## Bacillus subtilis argC – N-acetyl-gamma-glutamyl-phosphate reductase

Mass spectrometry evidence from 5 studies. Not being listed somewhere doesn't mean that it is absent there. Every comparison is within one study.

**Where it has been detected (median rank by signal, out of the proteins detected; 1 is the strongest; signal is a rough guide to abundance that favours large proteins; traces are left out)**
pellicle biofilm — no. 370 of 2500 (1 study)
spores — no. 700 of 1800 (1 study)
cultured cells — no. 820 of 1600 (3 studies, 560 to 1200)

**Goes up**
transition phase vs late exponential phase, wild type — Bacillus subtilis 168 cells grown in LB — 5.8-fold (n=4)
ymcA deletion vs wild type, late exponential phase — Bacillus subtilis 168 cells grown in LB — 1.6-fold (n=4)